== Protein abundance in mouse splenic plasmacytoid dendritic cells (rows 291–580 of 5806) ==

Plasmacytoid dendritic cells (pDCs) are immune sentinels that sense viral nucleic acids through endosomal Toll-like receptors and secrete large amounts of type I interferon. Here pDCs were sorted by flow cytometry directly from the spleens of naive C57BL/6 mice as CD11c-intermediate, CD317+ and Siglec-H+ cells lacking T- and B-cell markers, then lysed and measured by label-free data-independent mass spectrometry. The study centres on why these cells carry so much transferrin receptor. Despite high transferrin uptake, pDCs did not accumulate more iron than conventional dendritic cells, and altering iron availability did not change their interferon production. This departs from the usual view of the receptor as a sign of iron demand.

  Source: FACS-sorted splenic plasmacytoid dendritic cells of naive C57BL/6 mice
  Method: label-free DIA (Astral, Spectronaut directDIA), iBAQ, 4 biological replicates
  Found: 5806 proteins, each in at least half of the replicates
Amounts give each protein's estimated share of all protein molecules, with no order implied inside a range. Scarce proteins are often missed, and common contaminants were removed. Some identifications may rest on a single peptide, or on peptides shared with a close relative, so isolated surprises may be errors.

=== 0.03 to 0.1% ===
Medium-chain acyl-CoA ligase ACSF2, mitochondrial (Acsf2); Beta-actin-like protein 2 (Actbl2); Actin, cytoplasmic 2 (Actg1); Alpha-actinin-1 (Actn1); Alcohol dehydrogenase class-3 (Adh5); Adenylosuccinate synthetase isozyme 1 (Adss1); Adenosylhomocysteinase (Ahcy); E9AHNAK nucleoprotein (desmoyokin) (Ahnak); 4-trimethylaminobutyraldehyde dehydrogenase (Aldh9a1); THO complex subunit 4 (Alyref); Annexin A7 (Anxa7); DNA repair nuclease/redox regulator APEX1 (Apex1); Rho GTPase-activating protein 17 (Arhgap17); Bifunctional purine biosynthesis protein ATIC (Atic); ATP synthase F(1) complex subunit gamma, mitochondrial (Atp5f1c); ATP synthase F(1) complex subunit delta, mitochondrial (Atp5f1d); ATP synthase F(1) complex subunit epsilon, mitochondrial (Atp5f1e); ATP synthase peripheral stalk subunit OSCP, mitochondrial (Atp5po); Biliverdin reductase A (Blvra); Flavin reductase (NADPH) (Blvrb); Catalase (Cat); Core-binding factor subunit beta (Cbfb); T-complex protein 1 subunit beta (Cct2); T-complex protein 1 subunit delta (Cct4); T-complex protein 1 subunit epsilon (Cct5); T-complex protein 1 subunit zeta (Cct6a).
T-complex protein 1 subunit eta (Cct7); Choline dehydrogenase, mitochondrial (Chdh); Chitinase-like protein 3 (Chil3); Clathrin heavy chain 1 (Cltc); UMP-CMP kinase (Cmpk1); Cytosolic non-specific dipeptidase (Cndp2); Protein canopy homolog 2 (Cnpy2); Tyrosine-protein kinase CSK (Csk); Cathepsin S (Ctss); Cathepsin Z (Ctsz); Leydig cell tumor 10 kDa protein homolog (D8Ertd738e); m7GpppX diphosphatase (Dcps); Dynactin subunit 2 (Dctn2); Dolichyl-diphosphooligosaccharide--protein glycosyltransferase 48 kDa subunit (Ddost); Probable ATP-dependent RNA helicase DDX5 (Ddx5); Protein DEK (Dek); Dihydropyrimidinase-related protein 2 (Dpysl2); Destrin (Dstn); Elongation factor 1-beta (Eef1b); Elongation factor 1-delta (Eef1d); Elongation factor 1-gamma (Eef1g); Eukaryotic translation initiation factor 1 (Eif1); Eukaryotic translation initiation factor 2 subunit 1 (Eif2s1); Eukaryotic translation initiation factor 2 subunit 3, X-linked (Eif2s3x); ELAV-like protein 1 (Elavl1); S-formylglutathione hydrolase (Esd).
Ubiquitin-like FUBI-ribosomal protein eS30 fusion protein (Fau); rRNA 2'-O-methyltransferase fibrillarin (Fbl); Fermitin family homolog 3 (Fermt3); Mitochondrial fission 1 protein (Fis1); Far upstream element-binding protein 1 (Fubp1); RNA-binding protein FUS (Fus); Neutral alpha-glucosidase AB (Ganab); Glutamine amidotransferase-like class 1 domain-containing protein 3, mitochondrial (Gatd3); Glyoxalase domain-containing protein 4 (Glod4); Glycolipid transfer protein (Gltp); Glutamate dehydrogenase 1, mitochondrial (Glud1); Glucose-6-phosphate isomerase (Gpi); Growth factor receptor-bound protein 2 (Grb2); Glutathione S-transferase P 1 (Gstp1); H-2 class I histocompatibility antigen, D-B alpha chain (H2-D1); H-2 class I histocompatibility antigen, K-B alpha chain (H2-K1); Histone H2AX (H2ax); Trifunctional enzyme subunit alpha, mitochondrial (Hadha); Trifunctional enzyme subunit beta, mitochondrial (Hadhb); Signal peptide peptidase (Hm13); Hypoxanthine-guanine phosphoribosyltransferase (Hprt1); Heat shock 70 kDa protein 4 (Hspa4); Stress-70 protein, mitochondrial (Hspa9); 10 kDa heat shock protein, mitochondrial (Hspe1); Isocitrate dehydrogenase [NADP] cytoplasmic (Idh1); Immunoglobulin heavy constant mu (Ighm).
Interferon regulatory factor 8 (Irf8); KH domain-containing, RNA-binding, signal transduction-associated protein 1 (Khdrbs1); Far upstream element-binding protein 2 (Khsrp); Kynurenine 3-monooxygenase (Kmo); L-lactate dehydrogenase B chain (Ldhb); Vesicular integral-membrane protein VIP36 (Lman2); Lamin-B2 (Lmnb2); U6 snRNA-associated Sm-like protein LSm3 (Lsm3); Leukotriene A-4 hydrolase (Lta4h); Protein mago nashi homolog (Magoh); Mitogen-activated protein kinase 1 (Mapk1); Microtubule-associated protein RP/EB family member 1 (Mapre1); LRP chaperone MESD (Mesd); Macrophage-expressed gene 1 protein (Mpeg1); Protein LYRIC (Mtdh); Neutral cholesterol ester hydrolase 1 (Nceh1); Nucleolar protein 56 (Nop56); NPC intracellular cholesterol transporter 2 (Npc2); Nucleobindin-2 (Nucb2); Osteoclast-stimulating factor 1 (Ostf1); Ubiquitin thioesterase OTUB1 (Otub1); Proliferation-associated protein 2G4 (Pa2g4); Platelet-activating factor acetylhydrolase IB subunit alpha1 (Pafah1b3); Phosphoglycerate mutase 2 (Pgam2); 6-phosphogluconate dehydrogenase, decarboxylating (Pgd); Prohibitin-2 (Phb2).
D-3-phosphoglycerate dehydrogenase (Phgdh); Phosphatidylinositol transfer protein alpha isoform (Pitpna); Pleckstrin (Plek); Purine nucleoside phosphorylase (Pnp); Serine/threonine-protein phosphatase PP1-gamma catalytic subunit (Ppp1cc); Serine/threonine-protein phosphatase 2A 65 kDa regulatory subunit A alpha isoform (Ppp2r1a); Thioredoxin-dependent peroxide reductase, mitochondrial (Prdx3); Glucosidase 2 subunit beta (Prkcsh); Pre-mRNA-processing factor 19 (Prpf19); Ribose-phosphate pyrophosphokinase 1 (Prps1); Proteasome subunit alpha type-2 (Psma2); Proteasome subunit alpha type-4 (Psma4); Proteasome subunit beta type-1 (Psmb1); Proteasome subunit beta type-2 (Psmb2); Proteasome subunit beta type-8 (Psmb8); Proteasome subunit beta type-9 (Psmb9); Prostaglandin E synthase 3 (Ptges3); Pyrin and HIN domain-containing protein 1 (Pyhin1); Ras-related protein Rab-10 (Rab10); Ras-related protein Rab-14 (Rab14); Ras-related protein Rab-1A (Rab1a); Ras-related protein Rab-21 (Rab21); Ras-related protein Rab-5A (Rab5a); Histone-binding protein RBBP4 (Rbbp4); RNA-binding protein 3 (Rbm3); RNA-binding protein 8A (Rbm8a).
Protein RCC2 (Rcc2); Regulator of G-protein signaling 10 (Rgs10); Large ribosomal subunit protein eL20 (Rpl18a); Large ribosomal subunit protein eL21 (Rpl21); Large ribosomal subunit protein eL28 (Rpl28); Large ribosomal subunit protein eL32 (Rpl32); Large ribosomal subunit protein eL42 (Rpl36a); Small ribosomal subunit protein uS12 (Rps23); Small ribosomal subunit protein eS27 (Rps27); Leukocyte elastase inhibitor A (Serpinb1a); Electrogenic aspartate/glutamate antiporter SLC25A12, mitochondrial (Slc25a12); Solute carrier family 25 member 3 (Slc25a3); Staphylococcal nuclease domain-containing protein 1 (Snd1); U1 small nuclear ribonucleoprotein 70 kDa (Snrnp70); U1 small nuclear ribonucleoprotein A (Snrpa); U2 small nuclear ribonucleoprotein A' (Snrpa1); Nuclear autoantigen Sp-100 (Sp100); Signal peptidase complex subunit 3 (Spcs3); Serine/arginine-rich splicing factor 4 (Srsf4); Serine/arginine-rich splicing factor 5 (Srsf5); Lupus La protein homolog (Ssb); Translocon-associated protein subunit alpha (Ssr1); Hsc70-interacting protein (St13); Signal transducer and activator of transcription 1 (Stat1); Stress-induced-phosphoprotein 1 (Stip1); Stathmin (Stmn1).
Tubulin-specific chaperone A (Tbca); T-complex protein 1 subunit alpha (Tcp1); Talin-1 (Tln1); Transmembrane emp24 domain-containing protein 2 (Tmed2); Tropomyosin beta chain (Tpm2); Tropomyosin alpha-4 chain (Tpm4); Heat shock protein 75 kDa, mitochondrial (Trap1); Transcription intermediary factor 1-beta (Trim28); Tubulin beta-5 chain (Tubb5); Elongation factor Tu, mitochondrial (Tufm); Twinfilin-2 (Twf2); Thioredoxin (Txn); Thioredoxin domain-containing protein 5 (Txndc5); Splicing factor U2AF 65 kDa subunit (U2af2); Ubiquitin-like modifier-activating enzyme 1 (Uba1); SUMO-conjugating enzyme UBC9 (Ube2i); Ubiquitin-conjugating enzyme E2 N (Ube2n); Ubiquitin-conjugating enzyme E2 variant 1 (Ube2v1); Ubiquitin carboxyl-terminal hydrolase isozyme L3 (Uchl3); UDP-glucose:glycoprotein glucosyltransferase 1 (Uggt1); Cytochrome b-c1 complex subunit 2, mitochondrial (Uqcrc2); Valine--tRNA ligase (Vars1); 14-3-3 protein eta (Ywhah); Zyxin (Zyx).

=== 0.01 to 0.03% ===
3-ketoacyl-CoA thiolase A, peroxisomal (Acaa1a); Acetyl-CoA acetyltransferase, mitochondrial (Acat1); GTP:AMP phosphotransferase AK3, mitochondrial (Ak3); Aldo-keto reductase family 1 member A1 (Akr1a1); Annexin A11 (Anxa11); Coatomer subunit delta (Arcn1); Actin-related protein 2/3 complex subunit 5-like protein (Arpc5l); Argininosuccinate synthase (Ass1); Sarcoplasmic/endoplasmic reticulum calcium ATPase 3 (Atp2a3); ATP synthase F(0) complex subunit e, mitochondrial (Atp5me); V-type proton ATPase catalytic subunit A (Atp6v1a); V-type proton ATPase subunit B, brain isoform (Atp6v1b2); Bridging integrator 2 (Bin2); Protein BUD31 homolog (Bud31); Complement component 1 Q subcomponent-binding protein, mitochondrial (C1qbp); Calumenin (Calu); CD180 antigen (Cd180); Charged multivesicular body protein 4b (Chmp4b); Chloride intracellular channel protein 4 (Clic4); Coronin-1C (Coro1c); Coronin-7 (Coro7); Copine-3 (Cpne3); Cathepsin D (Ctsd); Cytochrome b5 (Cyb5a); Cytochrome b-245 chaperone 1 (Cybc1); Aspartate--tRNA ligase, cytoplasmic (Dars1); Acyl-CoA-binding protein (Dbi); Protein DDI1 homolog 2 (Ddi2); D-dopachrome decarboxylase (Ddt); Spliceosome RNA helicase Ddx39b (Ddx39b).
ATP-dependent RNA helicase DHX15 (Dhx15); ATP-dependent RNA helicase A (Dhx9); DnaJ homolog subfamily B member 11 (Dnajb11); DnaJ homolog subfamily C member 8 (Dnajc8); DnaJ homolog subfamily C member 9 (Dnajc9); EF-hand domain-containing protein D2 (Efhd2); 116 kDa U5 small nuclear ribonucleoprotein component (Eftud2); Eukaryotic initiation factor 4A-III (Eif4a3); Endoplasmic reticulum resident protein 44 (Erp44); Protein FAM107B (Fam107b); Farnesyl pyrophosphate synthase (Fdps); FYN-binding protein 1 (Fyb1); Gamma-aminobutyric acid receptor-associated protein-like 2 (Gabarapl2); Ganglioside GM2 activator (Gm2a); H-2 class II histocompatibility antigen, A beta chain (H2-Ab1); High mobility group protein B3 (Hmgb3); Heterogeneous nuclear ribonucleoprotein A0 (Hnrnpa0); Heterogeneous nuclear ribonucleoprotein U-like protein 1 (Hnrnpul1); Very-long-chain 3-oxoacyl-CoA reductase (Hsd17b12); Isocitrate dehydrogenase [NAD] subunit alpha, mitochondrial (Idh3a); Integrin beta-2 (Itgb2); Jupiter microtubule associated homolog 1 (Jpt1); Importin subunit beta-1 (Kpnb1); U6 snRNA-associated Sm-like protein LSm4 (Lsm4); U6 snRNA-associated Sm-like protein LSm8 (Lsm8); NAD-dependent malic enzyme, mitochondrial (Me2); NADH dehydrogenase [ubiquinone] 1 alpha subcomplex subunit 8 (Ndufa8); NADH dehydrogenase [ubiquinone] 1 beta subcomplex subunit 10 (Ndufb10); NADH dehydrogenase [ubiquinone] iron-sulfur protein 5 (Ndufs5); Na(+)/H(+) exchange regulatory cofactor NHE-RF1 (Nherf1).
NAD(P) transhydrogenase, mitochondrial (Nnt); 2-oxoglutarate dehydrogenase complex component E1 (Ogdh); Serine/threonine-protein kinase PAK 2 (Pak2); Programmed cell death protein 10 (Pdcd10); Protein PML (Pml); cAMP-dependent protein kinase type I-alpha regulatory subunit (Prkar1a); Proteasome subunit beta type-4 (Psmb4); 26S proteasome regulatory subunit 4 (Psmc1); 26S proteasome regulatory subunit 7 (Psmc2); 26S proteasome regulatory subunit 8 (Psmc5); 26S proteasome regulatory subunit 10B (Psmc6); Serine/threonine-protein phosphatase 2A activator (Ptpa); Ras-related protein Rab-2A (Rab2a); RNA-binding protein Raly (Raly); RNA-binding protein 14 (Rbm14); Oligoribonuclease, mitochondrial (Rexo2); Large ribosomal subunit protein eL43 (Rpl37a); Dolichyl-diphosphooligosaccharide--protein glycosyltransferase subunit 2 (Rpn2); Ras suppressor protein 1 (Rsu1); Runt-related transcription factor 2 (Runx2); RuvB-like 1 (Ruvbl1); Serine--tRNA ligase, cytoplasmic (Sars1); Protein transport protein Sec61 subunit alpha isoform 1 (Sec61a1); Selenoprotein H (Selenoh); Septin-1 (Septin1); Septin-7 (Septin7); Small EDRK-rich factor 2 (Serf2); Mitochondrial 2-oxoglutarate/malate carrier protein (Slc25a11); ADP/ATP translocase 1 (Slc25a4); Small nuclear ribonucleoprotein F (Snrpf).
Small nuclear ribonucleoprotein G (Snrpg); NHP2-like protein 1 (Snu13); Sorting nexin-5 (Snx5); Signal peptidase complex subunit 1 (Spcs1); Signal peptidase complex subunit 2 (Spcs2); Succinate--CoA ligase [ADP/GDP-forming] subunit alpha, mitochondrial (Suclg1); Surfeit locus protein 4 (Surf4); Transcription elongation factor A protein 1 (Tcea1); Protein THEM6 (Them6); Transmembrane emp24 domain-containing protein 9 (Tmed9); Tropomodulin-3 (Tmod3); Tumor necrosis factor alpha-induced protein 8-like protein 2 (Tnfaip8l2); DNA topoisomerase 1 (Top1); Transformer-2 protein homolog beta (Tra2b); Translin (Tsn); Cytochrome b-c1 complex subunit 7 (Uqcrb); Ubiquitin carboxyl-terminal hydrolase 5 (Usp5); Vesicle-associated membrane protein-associated protein A (Vapa); Vasodilator-stimulated phosphoprotein (Vasp); Y-box-binding protein 1 (Ybx1).